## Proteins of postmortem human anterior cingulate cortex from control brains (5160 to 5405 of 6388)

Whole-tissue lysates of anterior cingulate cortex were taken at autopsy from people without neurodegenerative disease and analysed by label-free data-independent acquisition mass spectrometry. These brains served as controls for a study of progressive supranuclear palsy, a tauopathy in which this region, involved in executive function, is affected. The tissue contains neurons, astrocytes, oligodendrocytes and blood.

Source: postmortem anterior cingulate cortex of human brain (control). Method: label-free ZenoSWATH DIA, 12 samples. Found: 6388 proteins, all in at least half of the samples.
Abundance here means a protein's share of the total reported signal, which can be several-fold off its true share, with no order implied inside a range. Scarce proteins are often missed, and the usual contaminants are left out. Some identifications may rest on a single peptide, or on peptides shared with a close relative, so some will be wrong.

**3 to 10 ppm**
- AAAS (Aladin)
- ABHD5 (1-acylglycerol-3-phosphate O-acyltransferase ABHD5)
- ACTL6A (Actin-like protein 6A)
- ADAM15 (Disintegrin and metalloproteinase domain-containing protein 15)
- AJAP1 (Adherens junction-associated protein 1)
- AMACR (Alpha-methylacyl-CoA racemase)
- AMN1 (Protein AMN1 homolog)
- ANKRD17 (Ankyrin repeat domain-containing protein 17)
- ANKRD34A (Ankyrin repeat domain-containing protein 34A)
- ANO8 (Anoctamin-8)
- ANPEP (Aminopeptidase N)
- ARHGAP17 (Rho GTPase-activating protein 17)
- ARHGEF1 (Rho guanine nucleotide exchange factor 1)
- ARHGEF17 (Rho guanine nucleotide exchange factor 17)
- ARHGEF25 (Rho guanine nucleotide exchange factor 25)
- ARMCX1 (Armadillo repeat-containing X-linked protein 1)
- ASTN2 (Astrotactin-2)
- ATG2A (Autophagy-related protein 2 homolog A)
- ATG4C (Cysteine protease ATG4C)
- ATP11A (Phospholipid-transporting ATPase IH)
- ATP12A (Potassium-transporting ATPase alpha chain 2)
- BBS4 (BBSome complex member BBS4)
- BHMT (Betaine--homocysteine S-methyltransferase 1)
- BIRC6 (Dual E2 ubiquitin-conjugating enzyme/E3 ubiquitin-protein ligase BIRC6)
- BTD (Biotinidase)
- C1orf43 (Protein C1orf43)
- C2 (Complement C2)
- C6orf47 (Uncharacterized protein C6orf47)
- CABLES2 (CDK5 and ABL1 enzyme substrate 2)
- CBLN4 (Cerebellin-4)
- CD58 (Lymphocyte function-associated antigen 3)
- CD99 (CD99 antigen)
- CDC73 (Parafibromin)
- CDH9 (Cadherin-9)
- CDK17 (Cyclin-dependent kinase 17)
- CGNL1 (Cingulin-like protein 1)
- CIB1 (Calcium and integrin-binding protein 1)
- CNOT10 (CCR4-NOT transcription complex subunit 10)
- CNOT3 (CCR4-NOT transcription complex subunit 3)
- CNOT4 (CCR4-NOT transcription complex subunit 4)
- CNST (Consortin)
- COG5 (Conserved oligomeric Golgi complex subunit 5)
- CPLX2 (Complexin-2)
- CPSF2 (Cleavage and polyadenylation specificity factor subunit 2)
- CREB1 (Cyclic AMP-responsive element-binding protein 1)
- CROCC (Rootletin)
- CTSF (Cathepsin F)
- DCC (Netrin receptor DCC)
- DCK (Deoxycytidine kinase)
- DCUN1D3 (DCN1-like protein 3)
- DDX24 (ATP-dependent RNA helicase DDX24)
- DHX29 (ATP-dependent RNA helicase DHX29)
- DNAJB12 (DnaJ homolog subfamily B member 12)
- DOCK11 (Dedicator of cytokinesis protein 11)
- DPH5 (Diphthine methyl ester synthase)
- DPM3 (Dolichol-phosphate mannosyltransferase subunit 3)
- EEIG2 (EEIG family member 2)
- EFHD1 (EF-hand domain-containing protein D1)
- EIF2AK4 (eIF-2-alpha kinase GCN2)
- ELAPOR1 (Endosome/lysosome-associated apoptosis and autophagy regulator 1)
- EPS8L2 (Epidermal growth factor receptor kinase substrate 8-like protein 2)
- ERAL1 (GTPase Era, mitochondrial)
- ESAM (Endothelial cell-selective adhesion molecule)
- EXD2 (Exonuclease 3'-5' domain-containing protein 2)
- EXOC6 (Exocyst complex component 6)
- EXOSC6 (Exosome complex component MTR3)
- EXOSC8 (Exosome complex component RRP43)
- FAM163B (Protein FAM163B)
- FBP2 (Fructose-1,6-bisphosphatase isozyme 2)
- FDX1 (Adrenodoxin, mitochondrial)
- FNBP1L (Formin-binding protein 1-like)
- FNDC3A (Fibronectin type-III domain-containing protein 3A)
- FPGT (Fucose-1-phosphate guanylyltransferase)
- GABRD (Gamma-aminobutyric acid receptor subunit delta)
- GCC2 (GRIP and coiled-coil domain-containing protein 2)
- GIMAP1 (GTPase IMAP family member 1)
- GLCCI1 (Glucocorticoid-induced transcript 1 protein)
- GLUD2 (Glutamate dehydrogenase 2, mitochondrial)
- GNB1L (Guanine nucleotide-binding protein subunit beta-like protein 1)
- GNPNAT1 (Glucosamine 6-phosphate N-acetyltransferase)
- GOLGA2 (Golgin subfamily A member 2)
- GOLGA4 (Golgin subfamily A member 4)
- GOLM1 (Golgi membrane protein 1)
- GPX3 (Glutathione peroxidase 3)
- HAAO (3-hydroxyanthranilate 3,4-dioxygenase)
- HEMK2 (Methyltransferase HEMK2)
- HGH1 (Protein HGH1 homolog)
- HIF1AN (Hypoxia-inducible factor 1-alpha inhibitor)
- HOGA1 (4-hydroxy-2-oxoglutarate aldolase, mitochondrial)
- HOOK1 (Protein Hook homolog 1)
- IGLV3-9 (Immunoglobulin lambda variable 3-9)
- IL18 (Interleukin-18)
- IPO11 (Importin-11)
- ISG15 (Ubiquitin-like protein ISG15)
- ITGA3 (Integrin alpha-3)
- JAKMIP3 (Janus kinase and microtubule-interacting protein 3)
- JMY (Junction-mediating and -regulatory protein)
- KBTBD3 (Kelch repeat and BTB domain-containing protein 3)
- KCMF1 (E3 ubiquitin-protein ligase KCMF1)
- KCNH1 (Voltage-gated delayed rectifier potassium channel KCNH1)
- KIAA0930 (Uncharacterized protein KIAA0930)
- KIFC2 (Kinesin-like protein KIFC2)
- KPNA2 (Importin subunit alpha-1)
- LAMC3 (Laminin subunit gamma-3)
- LANCL3 (LanC-like protein 3)
- LDB3 (LIM domain-binding protein 3)
- LPAR1 (Lysophosphatidic acid receptor 1)
- LRP4 (Low-density lipoprotein receptor-related protein 4)
- LRTM2 (Leucine-rich repeat and transmembrane domain-containing protein 2)
- LSM12 (Protein LSM12)
- LSM14B (Protein LSM14 homolog B)
- LYPLA2 (Acyl-protein thioesterase 2)
- MAD1L1 (Mitotic spindle assembly checkpoint protein MAD1)
- MAN2B1 (Lysosomal alpha-mannosidase)
- MAP3K20 (Mitogen-activated protein kinase kinase kinase 20)
- MAP3K4 (Mitogen-activated protein kinase kinase kinase 4)
- MAPK8 (Mitogen-activated protein kinase 8)
- MEGF10 (Multiple epidermal growth factor-like domains protein 10)
- METTL13 (eEF1A lysine and N-terminal methyltransferase)
- MIGA1 (Mitoguardin 1)
- MRPL22 (Large ribosomal subunit protein uL22m)
- MRPL47 (Large ribosomal subunit protein uL29m)
- MRPS10 (Small ribosomal subunit protein uS10m)
- MRPS35 (Small ribosomal subunit protein mS35)
- MTHFR (Methylenetetrahydrofolate reductase (NADPH))
- MYRIP (Rab effector MyRIP)
- NAA10 (N-alpha-acetyltransferase 10)
- NAA20 (N-alpha-acetyltransferase 20)
- NCBP2AS2 (Protein NCBP2AS2)
- NHLRC3 (NHL repeat-containing protein 3)
- NIPA1 (Magnesium transporter NIPA1)
- NMRK1 (Nicotinamide riboside kinase 1)
- NOL3 (Nucleolar protein 3)
- NOLC1 (Nucleolar and coiled-body phosphoprotein 1)
- NOP2 (28S rRNA (cytosine(4447)-C(5))-methyltransferase)
- NRGN (Neurogranin)
- NRP1 (Neuropilin-1)
- NSUN2 (RNA cytosine C(5)-methyltransferase NSUN2)
- NSUN4 (5-cytosine rRNA methyltransferase NSUN4)
- NUP35 (Nucleoporin NUP35)
- NUP37 (Nucleoporin Nup37)
- NXF1 (Nuclear RNA export factor 1)
- NXN (Nucleoredoxin)
- OSBPL11 (Oxysterol-binding protein-related protein 11)
- OXNAD1 (Oxidoreductase NAD-binding domain-containing protein 1)
- PAK6 (Serine/threonine-protein kinase PAK 6)
- PALM2AKAP2 (PALM2-AKAP2 fusion protein)
- PCDH8 (Protocadherin-8)
- PCDHB14 (Protocadherin beta-14)
- PDE8B (High affinity cAMP-specific and IBMX-insensitive 3',5'-cyclic phosphodiesterase 8B)
- PDLIM3 (PDZ and LIM domain protein 3)
- PECR (Peroxisomal trans-2-enoyl-CoA reductase)
- PELP1 (Proline-, glutamic acid- and leucine-rich protein 1)
- PFKFB4 (6-phosphofructo-2-kinase/fructose-2,6-bisphosphatase 4)
- PIGO (GPI ethanolamine phosphate transferase 3, catalytic subunit)
- PIGX (GPI alpha-1,4-mannosyltransferase I, stabilizing subunit)
- PIP5KL1 (Phosphatidylinositol 4-phosphate 5-kinase-like protein 1)
- PLA2G4A (Cytosolic phospholipase A2)
- PLEKHF2 (Pleckstrin homology domain-containing family F member 2)
- PLPP6 (Polyisoprenoid diphosphate/phosphate phosphohydrolase PLPP6)
- PLPPR2 (Phospholipid phosphatase-related protein type 2)
- PLRG1 (Pleiotropic regulator 1)
- PLSCR1 (Phospholipid scramblase 1)
- PNN (Pinin)
- POFUT1 (GDP-fucose protein O-fucosyltransferase 1)
- PPFIBP1 (Liprin-beta-1)
- PPIP5K2 (Inositol hexakisphosphate and diphosphoinositol-pentakisphosphate kinase 2)
- PPP4R3A (Serine/threonine-protein phosphatase 4 regulatory subunit 3A)
- PRKACG (cAMP-dependent protein kinase catalytic subunit gamma)
- PRKG2 (cGMP-dependent protein kinase 2)
- PROCR (Endothelial protein C receptor)
- PROS1 (Vitamin K-dependent protein S)
- PRR7 (Proline-rich protein 7)
- PSMG2 (Proteasome assembly chaperone 2)
- PTER (N-acetyltaurine hydrolase)
- PTGIS (Prostacyclin synthase)
- RABEP2 (Rab GTPase-binding effector protein 2)
- RBMS1/RBMS3 (RNA-binding motif, single-stranded-interacting protein 1)
- RETSAT (All-trans-retinol 13,14-reductase)
- RHBDL2 (Rhomboid-related protein 2)
- RHOBTB3 (Rho-related BTB domain-containing protein 3)
- RHOC (Rho-related GTP-binding protein RhoC)
- RHOF (Rho-related GTP-binding protein RhoF)
- RING1 (E3 ubiquitin-protein ligase RING1)
- RNF11 (RING finger protein 11)
- RRP12 (RRP12-like protein)
- RTN4RL1 (Reticulon-4 receptor-like 1)
- RXRB (Retinoic acid receptor RXR-beta)
- S100A11 (Protein S100-A11)
- SDK2 (Protein sidekick-2)
- SELENOO (Protein adenylyltransferase SelO, mitochondrial)
- SEMA4C (Semaphorin-4C)
- SERPINB8 (Serpin B8)
- SHFL (Shiftless antiviral inhibitor of ribosomal frameshifting protein)
- SHROOM2 (Protein Shroom2)
- SIDT2 (SID1 transmembrane family member 2)
- SLC25A19 (Mitochondrial thiamine pyrophosphate carrier)
- SLC25A32 (Solute carrier family 25 member 32)
- SLC39A11 (Zinc transporter ZIP11)
- SLC39A14 (Metal cation symporter ZIP14)
- SLC5A6 (Sodium-dependent multivitamin transporter)
- SLC6A15 (Sodium-dependent neutral amino acid transporter B(0)AT2)
- SLC6A8 (Sodium- and chloride-dependent creatine transporter 1)
- SLC9A9 (Sodium/hydrogen exchanger 9)
- SLIT1 (Slit homolog 1 protein)
- SMAD1 (Mothers against decapentaplegic homolog 1)
- SMUG1 (Single-strand selective monofunctional uracil DNA glycosylase)
- SNUPN (Snurportin-1)
- SPPL2A (Signal peptide peptidase-like 2A)
- SRSF5 (Serine/arginine-rich splicing factor 5)
- ST8SIA3 (Alpha-N-acetylneuraminate alpha-2,8-sialyltransferase ST8SIA3)
- STAG2 (Cohesin subunit SA-2)
- STEAP3 (Metalloreductase STEAP3)
- STK33 (Serine/threonine-protein kinase 33)
- STX19 (Syntaxin-19)
- STX2 (Syntaxin-2)
- SYNJ2 (Synaptojanin-2)
- TAP1 (Antigen peptide transporter 1)
- THEM4 (Acyl-coenzyme A thioesterase THEM4)
- TIMM17B (Mitochondrial import inner membrane translocase subunit Tim17-B)
- TLE5 (TLE family member 5)
- TMEFF2 (Tomoregulin-2)
- TMEM223 (Transmembrane protein 223)
- TRAF2 (TNF receptor-associated factor 2)
- TREX1 (Three-prime repair exonuclease 1)
- TRIP6 (Thyroid receptor-interacting protein 6)
- TTC39B (Tetratricopeptide repeat protein 39B)
- TTL (Tubulin--tyrosine ligase)
- TXLNA (Alpha-taxilin)
- TXNDC12 (Thioredoxin domain-containing protein 12)
- TYK2 (Non-receptor tyrosine-protein kinase TYK2)
- UBAP1 (Ubiquitin-associated protein 1)
- UBL7 (Ubiquitin-like protein 7)
- UBR7 (Putative E3 ubiquitin-protein ligase UBR7)
- UBXN7 (UBX domain-containing protein 7)
- UCK1 (Uridine-cytidine kinase 1)
- UNC13C (Protein unc-13 homolog C)
- UNC5C (Netrin receptor UNC5C)
- USP30 (Ubiquitin carboxyl-terminal hydrolase 30)
- USP35 (Ubiquitin carboxyl-terminal hydrolase 35)
- VAMP4 (Vesicle-associated membrane protein 4)
- WSB2 (WD repeat and SOCS box-containing protein 2)
- YTHDF2 (YTH domain-containing family protein 2)
- ZDHHC14 (Palmitoyltransferase ZDHHC14)
- ZFYVE9 (Zinc finger FYVE domain-containing protein 9)
- ZNF598 (E3 ubiquitin-protein ligase ZNF598)